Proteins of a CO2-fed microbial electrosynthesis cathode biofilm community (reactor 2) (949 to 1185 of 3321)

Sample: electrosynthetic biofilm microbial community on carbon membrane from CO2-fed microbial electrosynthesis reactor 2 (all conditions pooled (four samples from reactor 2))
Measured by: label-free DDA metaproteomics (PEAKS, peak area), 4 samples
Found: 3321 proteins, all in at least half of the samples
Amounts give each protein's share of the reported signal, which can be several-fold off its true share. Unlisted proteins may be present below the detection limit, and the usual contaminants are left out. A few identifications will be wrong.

CIMENPAC_29459 – hypothetical protein [64 ppm]
CIMENPAC_57945 – Lactate racemase [64 ppm]
CIMENPAC_131039 – Inositol 2-dehydrogenase/D-chiro-inositol 3-dehydrogenase [64 ppm]
CIMENPAC_64103 – putative pyridine nucleotide-disulfide oxidoreductase RclA [64 ppm]
CIMENPAC_58539 – hypothetical protein [64 ppm]
CIMENPAC_59195 – hypothetical protein [64 ppm]
CIMENPAC_64421 – hypothetical protein [64 ppm]
CIMENPAC_09771 – TonB-dependent receptor SusC [64 ppm]
CIMENPAC_36928 – Carbon monoxide dehydrogenase 1 [64 ppm]
CIMENPAC_66571 – hypothetical protein [63 ppm]
CIMENPAC_131404 – hypothetical protein [63 ppm]
CIMENPAC_57361 – hypothetical protein [63 ppm]
CIMENPAC_59735 – Cobalt-precorrin-8 methylmutase [62 ppm]
CIMENPAC_11413 – hypothetical protein [62 ppm]
CIMENPAC_60000 – hypothetical protein [62 ppm]
CIMENPAC_105353 – hypothetical protein [62 ppm]
CIMENPAC_124557 – hypothetical protein [62 ppm]
CIMENPAC_66533 – hypothetical protein [62 ppm]
CIMENPAC_102588 – hypothetical protein [62 ppm]
CIMENPAC_12110 – putative ABC transporter ATP-binding protein YejF [61 ppm]
CIMENPAC_33310 – hypothetical protein [61 ppm]
CIMENPAC_59104 – Pyruvate kinase [61 ppm]
CIMENPAC_58895 – 5-oxoprolinase subunit A [61 ppm]
CIMENPAC_59341 – putative protein YqgN [61 ppm]
CIMENPAC_58855 – NAD-specific glutamate dehydrogenase [60 ppm]
CIMENPAC_44318 – Autoinducer 2-binding protein LsrB [60 ppm]
CIMENPAC_04259 – hypothetical protein [60 ppm]
CIMENPAC_29215 – Lactoylglutathione lyase [60 ppm]
CIMENPAC_150742 – Propanediol utilization protein PduA [60 ppm]
CIMENPAC_113712 – hypothetical protein [60 ppm]
CIMENPAC_56771 – hypothetical protein [60 ppm]
CIMENPAC_11139 – hypothetical protein [60 ppm]
CIMENPAC_55957 – Colicin I receptor [59 ppm]
CIMENPAC_66569 – hypothetical protein [59 ppm]
CIMENPAC_51857 – Trigger factor [59 ppm]
CIMENPAC_65138 – Translation initiation factor IF-2 [59 ppm]
CIMENPAC_52019 – hypothetical protein [59 ppm]
CIMENPAC_56624 – Glycogen synthase [59 ppm]
CIMENPAC_84123 – ATP synthase subunit a [59 ppm]
CIMENPAC_53055 – Thioredoxin C-1 [59 ppm]
CIMENPAC_137935 – Rubrerythrin [59 ppm]
CIMENPAC_66135 – Succinate-semialdehyde dehydrogenase [59 ppm]
CIMENPAC_83687 – PTS system sorbose-specific EIIC component [59 ppm]
CIMENPAC_135992 – hypothetical protein [59 ppm]
CIMENPAC_52712 – ATP phosphoribosyltransferase regulatory subunit [59 ppm]
CIMENPAC_58479 – hypothetical protein [58 ppm]
CIMENPAC_12259 – Proteasome subunit beta [58 ppm]
CIMENPAC_11107 – 50S ribosomal protein L3 [58 ppm]
CIMENPAC_59923 – hypothetical protein [58 ppm]
CIMENPAC_56001 – Methyl-accepting chemotaxis protein McpA [57 ppm]
CIMENPAC_11199 – hypothetical protein [57 ppm]
CIMENPAC_56248 – 30S ribosomal protein S8 [57 ppm]
CIMENPAC_06906 – Tol-Pal system protein TolQ [57 ppm]
CIMENPAC_40656 – hypothetical protein [57 ppm]
CIMENPAC_64207 – Glutamine--fructose-6-phosphate aminotransferase [isomerizing] [57 ppm]
CIMENPAC_59619 – hypothetical protein [56 ppm]
CIMENPAC_32214 – sn-glycerol-3-phosphate-binding periplasmic protein UgpB [56 ppm]
CIMENPAC_64960 – Protein RecA [56 ppm]
CIMENPAC_59719 – hypothetical protein [56 ppm]
CIMENPAC_39258 – hypothetical protein [56 ppm]
CIMENPAC_37751 – hypothetical protein [56 ppm]
CIMENPAC_56435 – hypothetical protein [56 ppm]
CIMENPAC_57063 – Cell division coordinator CpoB [56 ppm]
CIMENPAC_64817 – hypothetical protein [56 ppm]
CIMENPAC_64311 – putative propionyl-CoA carboxylase beta chain 5 [55 ppm]
CIMENPAC_38580 – Pyruvate:ferredoxin oxidoreductase [55 ppm]
CIMENPAC_64463 – hypothetical protein [55 ppm]
CIMENPAC_12990 – NAD-specific glutamate dehydrogenase [55 ppm]
CIMENPAC_57927 – ATP synthase epsilon chain [55 ppm]
CIMENPAC_60006 – Iron-sulfur cluster carrier protein [55 ppm]
CIMENPAC_09427 – Thiol peroxidase [54 ppm]
CIMENPAC_19695 – Protein FixB [54 ppm]
CIMENPAC_152618 – NAD-dependent methanol dehydrogenase [54 ppm]
CIMENPAC_130787 – DNA protection during starvation protein [54 ppm]
CIMENPAC_58889 – Methionine-binding lipoprotein MetQ [54 ppm]
CIMENPAC_02920 – Polyribonucleotide nucleotidyltransferase [54 ppm]
CIMENPAC_10840 – ATP-dependent zinc metalloprotease FtsH [54 ppm]
CIMENPAC_10752 – hypothetical protein [54 ppm]
CIMENPAC_139022 – Nitrous-oxide reductase [54 ppm]
CIMENPAC_84163 – hypothetical protein [53 ppm]
CIMENPAC_137942 – Peptidoglycan-associated lipoprotein [53 ppm]
CIMENPAC_59214 – Serine/threonine-protein kinase PrkC [53 ppm]
CIMENPAC_30195 – hypothetical protein [53 ppm]
CIMENPAC_56265 – Elongation factor G [53 ppm]
CIMENPAC_99779 – Glycine cleavage system H protein [53 ppm]
CIMENPAC_56492 – Phosphoribosylformylglycinamidine synthase [53 ppm]
CIMENPAC_11941 – V-type ATP synthase subunit F [52 ppm]
CIMENPAC_21281 – Triosephosphate isomerase [52 ppm]
CIMENPAC_10741 – hypothetical protein [52 ppm]
CIMENPAC_164961 – 2-oxoglutarate oxidoreductase subunit KorB [52 ppm]
CIMENPAC_58027 – Phosphomannomutase/phosphoglucomutase [52 ppm]
CIMENPAC_28409 – hypothetical protein [52 ppm]
CIMENPAC_59542 – Ribonuclease Y [52 ppm]
CIMENPAC_28770 – hypothetical protein [51 ppm]
CIMENPAC_11073 – hypothetical protein [51 ppm]
CIMENPAC_58705 – Zinc-transporting ATPase [51 ppm]
CIMENPAC_65172 – Acyl carrier protein [51 ppm]
CIMENPAC_78308 – hypothetical protein [51 ppm]
CIMENPAC_52377 – 50S ribosomal protein L2 [51 ppm]
CIMENPAC_11282 – hypothetical protein [51 ppm]
CIMENPAC_21227 – Pyruvate phosphate dikinase [51 ppm]
CIMENPAC_66511 – 6 7-dimethyl-8-ribityllumazine synthase [51 ppm]
CIMENPAC_52511 – Apulose-4-phosphate transketolase subunit A [51 ppm]
CIMENPAC_29780 – hypothetical protein [51 ppm]
CIMENPAC_55629 – putative histidine-binding protein [50 ppm]
CIMENPAC_58545 – hypothetical protein [50 ppm]
CIMENPAC_66589 – Succinate-semialdehyde dehydrogenase [50 ppm]
CIMENPAC_81658 – Nitric oxide reductase [50 ppm]
CIMENPAC_59375 – Phenylalanine--tRNA ligase beta subunit [50 ppm]
CIMENPAC_51778 – hypothetical protein [50 ppm]
CIMENPAC_59699 – Cell division protein FtsZ [50 ppm]
CIMENPAC_64500 – NADH-quinone oxidoreductase subunit N [50 ppm]
CIMENPAC_13228 – hypothetical protein [50 ppm]
CIMENPAC_11970 – hypothetical protein [50 ppm]
CIMENPAC_165580 – Adenylylsulfate reductase subunit alpha [50 ppm]
CIMENPAC_57456 – NADP-dependent glyceraldehyde-3-phosphate dehydrogenase [50 ppm]
CIMENPAC_46132 – Acyl-CoA dehydrogenase short-chain specific [49 ppm]
CIMENPAC_175941 – Succinate--CoA ligase [49 ppm]
CIMENPAC_56565 – Methionine--tRNA ligase [49 ppm]
CIMENPAC_166285 – hypothetical protein [49 ppm]
CIMENPAC_15127 – Elongation factor G [49 ppm]
CIMENPAC_59008 – hypothetical protein [49 ppm]
CIMENPAC_66559 – UDP-N-acetyl-D-mannosamine dehydrogenase [49 ppm]
CIMENPAC_12328 – 5-hydroxybenzimidazole synthase [49 ppm]
CIMENPAC_46475 – Acyl carrier protein [49 ppm]
CIMENPAC_65821 – Sulfide-quinone reductase [48 ppm]
CIMENPAC_04309 – Methylmalonyl-CoA mutase [48 ppm]
CIMENPAC_87737 – Outer membrane protein 41 [48 ppm]
CIMENPAC_80218 – hypothetical protein [48 ppm]
CIMENPAC_65519 – Transketolase [48 ppm]
CIMENPAC_43258 – 2 4-diaminopentanoate dehydrogenase [48 ppm]
CIMENPAC_59528 – RNA-binding protein Hfq [48 ppm]
CIMENPAC_11562 – O-acetyl-L-homoserine sulfhydrylase [48 ppm]
CIMENPAC_96722 – Pyruvate:ferredoxin oxidoreductase [48 ppm]
CIMENPAC_64686 – hypothetical protein [48 ppm]
CIMENPAC_32685 – Lactose-binding protein [47 ppm]
CIMENPAC_59752 – GTP cyclohydrolase FolE2 [47 ppm]
CIMENPAC_45634 – hypothetical protein [47 ppm]
CIMENPAC_64555 – 30S ribosomal protein S3 [47 ppm]
CIMENPAC_11973 – hypothetical protein [47 ppm]
CIMENPAC_64968 – D-alanine--D-alanine ligase [47 ppm]
CIMENPAC_105778 – Citrate lyase subunit beta [47 ppm]
CIMENPAC_10610 – Ketol-acid reductoisomerase (NAD(+)) [47 ppm]
CIMENPAC_55540 – Chemotaxis protein PomA [47 ppm]
CIMENPAC_64489 – NADH-quinone oxidoreductase subunit C [47 ppm]
CIMENPAC_17622 – Ornithine carbamoyltransferase [47 ppm]
CIMENPAC_52351 – DNA-directed RNA polymerase subunit alpha [47 ppm]
CIMENPAC_56235 – 30S ribosomal protein S4 [47 ppm]
CIMENPAC_28878 – hypothetical protein [46 ppm]
CIMENPAC_82373 – Adenylylsulfate reductase subunit alpha [46 ppm]
CIMENPAC_56261 – 50S ribosomal protein L4 [46 ppm]
CIMENPAC_28478 – hypothetical protein [46 ppm]
CIMENPAC_58925 – Cyclic dehypoxanthine futalosine synthase [46 ppm]
CIMENPAC_07497 – Malate dehydrogenase [46 ppm]
CIMENPAC_21527 – hypothetical protein [46 ppm]
CIMENPAC_65495 – Tryptophan synthase beta chain [46 ppm]
CIMENPAC_57605 – Tol-Pal system protein TolQ [46 ppm]
CIMENPAC_11213 – hypothetical protein [46 ppm]
CIMENPAC_147077 – Vitamin B12 transporter BtuB [45 ppm]
CIMENPAC_29493 – 4-hydroxy-3-methylbut-2-enyl diphosphate reductase [45 ppm]
CIMENPAC_59153 – Chaperone protein HtpG [45 ppm]
CIMENPAC_64478 – HTH-type transcriptional repressor NagR [45 ppm]
CIMENPAC_11409 – hypothetical protein [45 ppm]
CIMENPAC_65158 – FK506-binding protein [45 ppm]
CIMENPAC_64650 – hypothetical protein [45 ppm]
CIMENPAC_65104 – hypothetical protein [45 ppm]
CIMENPAC_33350 – Elongation factor Tu [45 ppm]
CIMENPAC_64491 – NADH-quinone oxidoreductase subunit E [44 ppm]
CIMENPAC_56419 – 6-carboxy-5 6 7 8-tetrahydropterin synthase [44 ppm]
CIMENPAC_55532 – hypothetical protein [44 ppm]
CIMENPAC_12104 – hypothetical protein [44 ppm]
CIMENPAC_99788 – hypothetical protein [44 ppm]
CIMENPAC_59672 – 3-oxoacyl-[acyl-carrier-protein] reductase [44 ppm]
CIMENPAC_155367 – 2-aminoadipate transaminase [44 ppm]
CIMENPAC_150792 – hypothetical protein [44 ppm]
CIMENPAC_51340 – hypothetical protein [44 ppm]
CIMENPAC_57068 – Serine--tRNA ligase [44 ppm]
CIMENPAC_08862 – Inositol 2-dehydrogenase/D-chiro-inositol 3-dehydrogenase [44 ppm]
CIMENPAC_74319 – Adenylylsulfate reductase subunit alpha [44 ppm]
CIMENPAC_36852 – Outer membrane protein TolC [44 ppm]
CIMENPAC_65598 – hypothetical protein [44 ppm]
CIMENPAC_58905 – Quinone reductase [43 ppm]
CIMENPAC_64524 – Methionine--tRNA ligase [43 ppm]
CIMENPAC_58216 – Ribosome hibernation promotion factor [43 ppm]
CIMENPAC_57337 – Thiazole synthase [43 ppm]
CIMENPAC_27251 – hypothetical protein [43 ppm]
CIMENPAC_66701 – putative aminotransferase [43 ppm]
CIMENPAC_64238 – Inosine-5'-monophosphate dehydrogenase [43 ppm]
CIMENPAC_152079 – TonB-dependent receptor SusC [43 ppm]
CIMENPAC_133021 – hypothetical protein [43 ppm]
CIMENPAC_09770 – hypothetical protein [43 ppm]
CIMENPAC_11695 – hypothetical protein [43 ppm]
CIMENPAC_50578 – DNA-binding protein HU [43 ppm]
CIMENPAC_57971 – 2-dehydro-3-deoxyphosphooctonate aldolase [43 ppm]
CIMENPAC_83688 – PTS system mannose-specific EIID component [43 ppm]
CIMENPAC_52107 – DNA-binding protein HU [42 ppm]
CIMENPAC_11833 – hypothetical protein [42 ppm]
CIMENPAC_10927 – Phosphate-binding protein PstS 1 [42 ppm]
CIMENPAC_12894 – TonB-dependent receptor SusC [42 ppm]
CIMENPAC_153490 – hypothetical protein [42 ppm]
CIMENPAC_166284 – hypothetical protein [42 ppm]
CIMENPAC_52719 – Imidazole glycerol phosphate synthase subunit HisF [42 ppm]
CIMENPAC_66588 – Taurine--pyruvate aminotransferase [42 ppm]
CIMENPAC_66422 – hypothetical protein [42 ppm]
CIMENPAC_65015 – CTP synthase [42 ppm]
CIMENPAC_129896 – D-apiose isomerase [42 ppm]
CIMENPAC_53007 – 30S ribosomal protein S6 [42 ppm]
CIMENPAC_64526 – Protein translocase subunit SecE [42 ppm]
CIMENPAC_11681 – Inorganic pyrophosphatase [42 ppm]
CIMENPAC_58521 – Histidinol-phosphate aminotransferase [41 ppm]
CIMENPAC_65366 – Dihydroorotate dehydrogenase B (NAD(+)) electron transfer subunit [41 ppm]
CIMENPAC_28885 – Bifunctional purine biosynthesis protein PurH [41 ppm]
CIMENPAC_59179 – Pyrroline-5-carboxylate reductase [41 ppm]
CIMENPAC_140349 – 18 kDa heat shock protein [41 ppm]
CIMENPAC_32048 – hypothetical protein [41 ppm]
CIMENPAC_65135 – Leucine- isoleucine- valine- threonine- and alanine-binding protein [41 ppm]
CIMENPAC_59376 – Phenylalanine--tRNA ligase alpha subunit [41 ppm]
CIMENPAC_52486 – Diol dehydratase-reactivating factor alpha subunit [41 ppm]
CIMENPAC_130810 – hypothetical protein [41 ppm]
CIMENPAC_132823 – DNA-binding protein HU [41 ppm]
CIMENPAC_148017 – Methenyltetrahydrofolate cyclohydrolase [41 ppm]
CIMENPAC_56878 – hypothetical protein [41 ppm]
CIMENPAC_45105 – 50S ribosomal protein L5 [40 ppm]
CIMENPAC_99790 – Methenyltetrahydrofolate cyclohydrolase [40 ppm]
CIMENPAC_139330 – hypothetical protein [40 ppm]
CIMENPAC_122997 – Membrane lipoprotein TmpC [40 ppm]
CIMENPAC_64740 – ATP synthase subunit b [40 ppm]
CIMENPAC_175738 – Pyruvate:ferredoxin oxidoreductase [40 ppm]
CIMENPAC_57840 – (S)-ureidoglycine--glyoxylate transaminase [40 ppm]
CIMENPAC_51460 – Cold shock-like protein CspLA [40 ppm]
CIMENPAC_66599 – Glucose-6-phosphate 1-dehydrogenase 1 [40 ppm]
CIMENPAC_59326 – Aspartate--tRNA ligase [40 ppm]
CIMENPAC_141156 – Rubrerythrin-1 [40 ppm]
CIMENPAC_56489 – hypothetical protein [40 ppm]
CIMENPAC_65665 – Molybdopterin molybdenumtransferase 2 [40 ppm]
CIMENPAC_58274 – Phosphoglycerate kinase [40 ppm]
CIMENPAC_11305 – NADP-specific glutamate dehydrogenase [40 ppm]